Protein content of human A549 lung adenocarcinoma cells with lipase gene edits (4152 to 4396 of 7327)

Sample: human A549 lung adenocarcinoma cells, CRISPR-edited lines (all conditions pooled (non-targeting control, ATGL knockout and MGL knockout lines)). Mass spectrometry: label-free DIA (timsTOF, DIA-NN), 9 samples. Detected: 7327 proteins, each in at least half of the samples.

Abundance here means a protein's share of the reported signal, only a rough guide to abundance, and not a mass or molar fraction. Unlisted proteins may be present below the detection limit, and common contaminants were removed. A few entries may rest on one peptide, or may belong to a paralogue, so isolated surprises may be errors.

4152. KCMF1 E3 ubiquitin-protein ligase KCMF1  24 ppm
4153. EZH2 Histone-lysine N-methyltransferase EZH2  24 ppm
4154. DDX55 ATP-dependent RNA helicase DDX55  24 ppm
4155. VRK2 Serine/threonine-protein kinase VRK2  24 ppm
4156. GCDH Glutaryl-CoA dehydrogenase, mitochondrial  24 ppm
4157. REPS1 RalBP1-associated Eps domain-containing protein 1  24 ppm
4158. SLC25A15 Mitochondrial ornithine transporter 1  24 ppm
4159. GHDC GH3 domain-containing protein  24 ppm
4160. PSEN1 Presenilin-1  24 ppm
4161. MAPRE2 Microtubule-associated protein RP/EB family member 2  24 ppm
4162. GALNT10 Polypeptide N-acetylgalactosaminyltransferase 10  24 ppm
4163. SPEN Msx2-interacting protein  24 ppm
4164. TMEM35B Transmembrane protein 35B  24 ppm
4165. BLOC1S1 Biogenesis of lysosome-related organelles complex 1 subunit 1  24 ppm
4166. PTK2B Protein-tyrosine kinase 2-beta  24 ppm
4167. TPBG Trophoblast glycoprotein  24 ppm
4168. ZFP91 E3 ubiquitin-protein ligase ZFP91  24 ppm
4169. UQCC2 Ubiquinol-cytochrome c reductase complex assembly factor 2  24 ppm
4170. FNBP1L Formin-binding protein 1-like  24 ppm
4171. LRRC41 Leucine-rich repeat-containing protein 41  24 ppm
4172. PKP4 Plakophilin-4  24 ppm
4173. NEPRO Nucleolus and neural progenitor protein  24 ppm
4174. QRSL1 Glutamyl-tRNA(Gln) amidotransferase subunit A, mitochondrial  24 ppm
4175. VPS11 Vacuolar protein sorting-associated protein 11 homolog  24 ppm
4176. NECAP2 Adaptin ear-binding coat-associated protein 2  24 ppm
4177. NRAS GTPase NRas  24 ppm
4178. CDCA5 Sororin  24 ppm
4179. COMMD3 COMM domain-containing protein 3  24 ppm
4180. SLC33A1 Acetyl-coenzyme A transporter 1  24 ppm
4181. EXOC6B Exocyst complex component 6B  24 ppm
4182. MTA3 Metastasis-associated protein MTA3  24 ppm
4183. MOB2 MOB kinase activator 2  24 ppm
4184. ARIH2 E3 ubiquitin-protein ligase ARIH2  24 ppm
4185. ANKRD52 Serine/threonine-protein phosphatase 6 regulatory ankyrin repeat subunit C  24 ppm
4186. ACADS Short-chain specific acyl-CoA dehydrogenase, mitochondrial  24 ppm
4187. ANAPC5 Anaphase-promoting complex subunit 5  24 ppm
4188. SPG21 Maspardin  24 ppm
4189. UBQLN4 Ubiquilin-4  24 ppm
4190. MED16 Mediator of RNA polymerase II transcription subunit 16  24 ppm
4191. AGO1 Protein argonaute-1  24 ppm
4192. TAX1BP1 Tax1-binding protein 1  24 ppm
4193. PDIA5 Protein disulfide-isomerase A5  24 ppm
4194. ASDURF ASNSD1 upstream open reading frame protein  24 ppm
4195. MFSD1 Lysosomal dipeptide transporter MFSD1  24 ppm
4196. CTBP1 C-terminal-binding protein 1  24 ppm
4197. EED Polycomb protein EED  24 ppm
4198. FXN Frataxin, mitochondrial  24 ppm
4199. MED23 Mediator of RNA polymerase II transcription subunit 23  24 ppm
4200. POLR3B DNA-directed RNA polymerase III subunit RPC2  24 ppm
4201. ATRX Transcriptional regulator ATRX  24 ppm
4202. AKT1S1 Proline-rich AKT1 substrate 1  24 ppm
4203. MIS12 Protein MIS12 homolog  24 ppm
4204. CCZ1B/CCZ1 Vacuolar fusion protein CCZ1 homolog B  24 ppm
4205. LHPP Phospholysine phosphohistidine inorganic pyrophosphate phosphatase  24 ppm
4206. MMUT Methylmalonyl-CoA mutase, mitochondrial  24 ppm
4207. PALS1 Protein PALS1  24 ppm
4208. WRNIP1 ATPase WRNIP1  24 ppm
4209. HSD17B7 3-keto-steroid reductase/17-beta-hydroxysteroid dehydrogenase 7  24 ppm
4210. TMEM237 Transmembrane protein 237  24 ppm
4211. PHKA1 Phosphorylase b kinase regulatory subunit alpha, skeletal muscle isoform  24 ppm
4212. KIFC1 Kinesin-like protein KIFC1  24 ppm
4213. TAB1 TGF-beta-activated kinase 1 and MAP3K7-binding protein 1  24 ppm
4214. CHCHD6 MICOS complex subunit MIC25  24 ppm
4215. PARP14 Protein mono-ADP-ribosyltransferase PARP14  24 ppm
4216. GMEB2 Glucocorticoid modulatory element-binding protein 2  24 ppm
4217. SARG Specifically androgen-regulated gene protein  24 ppm
4218. PROSER2 Proline and serine-rich protein 2  24 ppm
4219. SOCS6 Suppressor of cytokine signaling 6  24 ppm
4220. VEZF1 Vascular endothelial zinc finger 1  24 ppm
4221. NOA1 Nitric oxide-associated protein 1  24 ppm
4222. DHTKD1 2-oxoadipate dehydrogenase complex component E1  24 ppm
4223. UBASH3B Ubiquitin-associated and SH3 domain-containing protein B  23 ppm
4224. MFN2 Mitofusin-2  23 ppm
4225. CENPV Centromere protein V  23 ppm
4226. SLC39A10 Zinc transporter ZIP10  23 ppm
4227. TIMM29 Mitochondrial import inner membrane translocase subunit Tim29  23 ppm
4228. CWC25 Pre-mRNA-splicing factor CWC25 homolog  23 ppm
4229. RNF25 E3 ubiquitin-protein ligase RNF25  23 ppm
4230. TRAPPC12 Trafficking protein particle complex subunit 12  23 ppm
4231. DPH1 2-(3-amino-3-carboxypropyl)histidine synthase subunit 1  23 ppm
4232. BPTF Nucleosome-remodeling factor subunit BPTF  23 ppm
4233. ZC3H7A Zinc finger CCCH domain-containing protein 7A  23 ppm
4234. SLFN5 Schlafen family member 5  23 ppm
4235. RXRA Retinoic acid receptor RXR-alpha  23 ppm
4236. MED1 Mediator of RNA polymerase II transcription subunit 1  23 ppm
4237. RAB23 Ras-related protein Rab-23  23 ppm
4238. SAP130 Histone deacetylase complex subunit SAP130  23 ppm
4239. CBX4 E3 SUMO-protein ligase CBX4  23 ppm
4240. KRR1 KRR1 small subunit processome component homolog  23 ppm
4241. ZNF592 Zinc finger protein 592  23 ppm
4242. TRIM65 E3 ubiquitin-protein ligase TRIM65  23 ppm
4243. GMNN Geminin  23 ppm
4244. PHF14 PHD finger protein 14  23 ppm
4245. SRSF4 Serine/arginine-rich splicing factor 4  23 ppm
4246. PTPRA Receptor-type tyrosine-protein phosphatase alpha  23 ppm
4247. PPHLN1 Periphilin-1  23 ppm
4248. PPL Periplakin  23 ppm
4249. AGA N(4)-(beta-N-acetylglucosaminyl)-L-asparaginase  23 ppm
4250. MMTAG2 Multiple myeloma tumor-associated protein 2  23 ppm
4251. MVB12A Multivesicular body subunit 12A  23 ppm
4252. NEIL2 Endonuclease 8-like 2  23 ppm
4253. PIGBOS1 Protein PIGBOS1  23 ppm
4254. SPG7 Mitochondrial inner membrane m-AAA protease component paraplegin  23 ppm
4255. AJUBA LIM domain-containing protein ajuba  23 ppm
4256. BCR Breakpoint cluster region protein  23 ppm
4257. CWC27 Spliceosome-associated protein CWC27 homolog  23 ppm
4258. ORC3 Origin recognition complex subunit 3  23 ppm
4259. GATC Glutamyl-tRNA(Gln) amidotransferase subunit C, mitochondrial  23 ppm
4260. RAB24 Ras-related protein Rab-24  23 ppm
4261. KDSR 3-ketodihydrosphingosine reductase  23 ppm
4262. ALAS1 5-aminolevulinate synthase, non-specific, mitochondrial  23 ppm
4263. MTARC2 Mitochondrial amidoxime reducing component 2  23 ppm
4264. COX20 Cytochrome c oxidase assembly protein COX20, mitochondrial  23 ppm
4265. TJP3 Tight junction protein ZO-3  23 ppm
4266. CALCOCO2 Calcium-binding and coiled-coil domain-containing protein 2  23 ppm
4267. PON3 Serum paraoxonase/lactonase 3  23 ppm
4268. ATP2B4 Plasma membrane calcium-transporting ATPase 4  23 ppm
4269. DHRS3 Short-chain dehydrogenase/reductase 3  23 ppm
4270. DAP Death-associated protein 1  23 ppm
4271. TSR3 18S rRNA aminocarboxypropyltransferase  23 ppm
4272. INPP4B Inositol polyphosphate 4-phosphatase type II  23 ppm
4273. AGL Glycogen debranching enzyme  23 ppm
4274. CHAF1A Chromatin assembly factor 1 subunit A  23 ppm
4275. GINS2 DNA replication complex GINS protein PSF2  23 ppm
4276. SNX8 Sorting nexin-8  23 ppm
4277. TM4SF1 Transmembrane 4 L6 family member 1  23 ppm
4278. NF1 Neurofibromin  23 ppm
4279. ZMIZ1 Zinc finger MIZ domain-containing protein 1  23 ppm
4280. ATP6AP1 V-type proton ATPase subunit S1  23 ppm
4281. ERCC4 DNA repair endonuclease XPF  23 ppm
4282. RNF14 E3 ubiquitin-protein ligase RNF14  23 ppm
4283. DLGAP4 Disks large-associated protein 4  23 ppm
4284. DLG5 Disks large homolog 5  23 ppm
4285. PEX5 Peroxisomal targeting signal 1 receptor  23 ppm
4286. CC2D1B Coiled-coil and C2 domain-containing protein 1B  23 ppm
4287. RABGAP1 Rab GTPase-activating protein 1  23 ppm
4288. CAAP1 Caspase activity and apoptosis inhibitor 1  23 ppm
4289. JMJD6 Bifunctional arginine demethylase and lysyl-hydroxylase JMJD6  23 ppm
4290. BMP2K BMP-2-inducible protein kinase  23 ppm
4291. UBE2L6 Ubiquitin/ISG15-conjugating enzyme E2 L6  23 ppm
4292. PINX1 PIN2/TERF1-interacting telomerase inhibitor 1  23 ppm
4293. RPP25 Ribonuclease P protein subunit p25  23 ppm
4294. XRN1 5'-3' exoribonuclease 1  23 ppm
4295. TENT4B Terminal nucleotidyltransferase 4B  23 ppm
4296. VWA8 von Willebrand factor A domain-containing protein 8  23 ppm
4297. TSPAN13 Tetraspanin-13  23 ppm
4298. CALB2 Calretinin  23 ppm
4299. RBCK1 RanBP-type and C3HC4-type zinc finger-containing protein 1  23 ppm
4300. ENDOG Endonuclease G, mitochondrial  23 ppm
4301. TIMMDC1 Complex I assembly factor TIMMDC1, mitochondrial  23 ppm
4302. IFI35 Interferon-induced 35 kDa protein  23 ppm
4303. FNBP1 Formin-binding protein 1  23 ppm
4304. MED15 Mediator of RNA polymerase II transcription subunit 15  23 ppm
4305. ERCC3 General transcription and DNA repair factor IIH helicase/translocase subunit XPB  23 ppm
4306. DOCK1 Dedicator of cytokinesis protein 1  23 ppm
4307. TAF4 Transcription initiation factor TFIID subunit 4  23 ppm
4308. COQ8A Atypical kinase COQ8A, mitochondrial  23 ppm
4309. MSRA Mitochondrial peptide methionine sulfoxide reductase  23 ppm
4310. ABHD4 (Lyso)-N-acylphosphatidylethanolamine lipase  23 ppm
4311. SNX4 Sorting nexin-4  23 ppm
4312. LENG1 Leukocyte receptor cluster member 1  23 ppm
4313. CIB1 Calcium and integrin-binding protein 1  23 ppm
4314. ADGRE5 Adhesion G protein-coupled receptor E5  23 ppm
4315. DNLZ DNL-type zinc finger protein  23 ppm
4316. POM121C Nuclear envelope pore membrane protein POM 121C  23 ppm
4317. MRPL3 Large ribosomal subunit protein uL3m  23 ppm
4318. STEAP3 Metalloreductase STEAP3  23 ppm
4319. ELF1 ETS-related transcription factor Elf-1  23 ppm
4320. VMP1 Vacuole membrane protein 1  23 ppm
4321. NARS2 Asparaginyl-tRNA synthetase  23 ppm
4322. HERC1 Probable E3 ubiquitin-protein ligase HERC1  23 ppm
4323. NGLY1 Peptide-N(4)-(N-acetyl-beta-glucosaminyl)asparagine amidase  23 ppm
4324. ELMOD2 ELMO domain-containing protein 2  23 ppm
4325. CHD3 Chromodomain-helicase-DNA-binding protein 3  23 ppm
4326. TSPYL1 Testis-specific Y-encoded-like protein 1  23 ppm
4327. RANBP9 Ran-binding protein 9  23 ppm
4328. LPCAT3 Lysophospholipid acyltransferase 5  23 ppm
4329. DPY19L1 Protein C-mannosyl-transferase DPY19L1  23 ppm
4330. TCP11L1 T-complex protein 11-like protein 1  23 ppm
4331. C17orf75 Protein Njmu-R1  23 ppm
4332. TRIP4 Activating signal cointegrator 1  23 ppm
4333. TPPP Tubulin polymerization-promoting protein  22 ppm
4334. NELFCD Negative elongation factor C/D  22 ppm
4335. SYNJ2 Synaptojanin-2  22 ppm
4336. CXorf38 Uncharacterized protein CXorf38  22 ppm
4337. PEX19 Peroxisomal biogenesis factor 19  22 ppm
4338. EIF1AY Eukaryotic translation initiation factor 1A, Y-chromosomal  22 ppm
4339. C1GALT1 Glycoprotein-N-acetylgalactosamine 3-beta-galactosyltransferase 1  22 ppm
4340. NIPBL Nipped-B-like protein  22 ppm
4341. STX5 Syntaxin-5  22 ppm
4342. KAT8 Histone acetyltransferase KAT8  22 ppm
4343. TNRC6A Trinucleotide repeat-containing gene 6A protein  22 ppm
4344. PCID2 PCI domain-containing protein 2  22 ppm
4345. MYO19 Unconventional myosin-XIX  22 ppm
4346. ORC5 Origin recognition complex subunit 5  22 ppm
4347. KTI12 Protein KTI12 homolog  22 ppm
4348. NEO1 Neogenin  22 ppm
4349. CDH2 Cadherin-2  22 ppm
4350. FEM1B Protein fem-1 homolog B  22 ppm
4351. TIMELESS Protein timeless homolog  22 ppm
4352. KIF1B Kinesin-like protein KIF1B  22 ppm
4353. ANAPC2 Anaphase-promoting complex subunit 2  22 ppm
4354. DYNLT3 Dynein light chain Tctex-type 3  22 ppm
4355. SVIP Small VCP/p97-interacting protein  22 ppm
4356. NCOR1 Nuclear receptor corepressor 1  22 ppm
4357. CRYZL1 Quinone oxidoreductase-like protein 1  22 ppm
4358. HEXIM2 Protein HEXIM2  22 ppm
4359. FUCA1 Tissue alpha-L-fucosidase  22 ppm
4360. Mgu Uroporphyrinogen-III synthase  22 ppm
4361. SDE2 Splicing regulator SDE2  22 ppm
4362. TMEM209 Transmembrane protein 209  22 ppm
4363. EEF1AKMT2 EEF1A lysine methyltransferase 2  22 ppm
4364. RNASEL 2-5A-dependent ribonuclease  22 ppm
4365. COQ5 2-methoxy-6-polyprenyl-1,4-benzoquinol methylase, mitochondrial  22 ppm
4366. KRI1 Protein KRI1 homolog  22 ppm
4367. SRBD1 S1 RNA-binding domain-containing protein 1  22 ppm
4368. XPC DNA repair protein complementing XP-C cells  22 ppm
4369. AKT1 RAC-alpha serine/threonine-protein kinase  22 ppm
4370. EDC3 Enhancer of mRNA-decapping protein 3  22 ppm
4371. LLGL1 Lethal(2) giant larvae protein homolog 1  22 ppm
4372. USF2 Upstream stimulatory factor 2  22 ppm
4373. ZNF346 Zinc finger protein 346  22 ppm
4374. SFXN4 Sideroflexin-4  22 ppm
4375. MT-ND5 NADH-ubiquinone oxidoreductase chain 5  22 ppm
4376. CNEP1R1 Nuclear envelope phosphatase-regulatory subunit 1  22 ppm
4377. AKAP10 A-kinase anchor protein 10, mitochondrial  22 ppm
4378. JAGN1 Protein jagunal homolog 1  22 ppm
4379. INPP4A Inositol polyphosphate-4-phosphatase type I A  22 ppm
4380. ZC3H13 Zinc finger CCCH domain-containing protein 13  22 ppm
4381. MVK Mevalonate kinase  22 ppm
4382. VEZT Vezatin  22 ppm
4383. PKD2 Polycystin-2  22 ppm
4384. PGK2 Phosphoglycerate kinase 2  22 ppm
4385. TRIP11 Thyroid receptor-interacting protein 11  22 ppm
4386. MCM3AP Germinal-center associated nuclear protein  22 ppm
4387. MTMR2 Phosphatidylinositol-3,5-bisphosphate 3-phosphatase MTMR2  22 ppm
4388. ANKS3 Ankyrin repeat and SAM domain-containing protein 3  22 ppm
4389. SLC5A6 Sodium-dependent multivitamin transporter  22 ppm
4390. FANCD2 Fanconi anemia group D2 protein  22 ppm
4391. IRS1 Insulin receptor substrate 1  22 ppm
4392. MXRA7 Matrix-remodeling-associated protein 7  22 ppm
4393. VPS37A Vacuolar protein sorting-associated protein 37A  22 ppm
4394. ARMH3 Armadillo-like helical domain-containing protein 3  22 ppm
4395. CDK12 Cyclin-dependent kinase 12  22 ppm
4396. PEG10 Retrotransposon-derived protein PEG10  22 ppm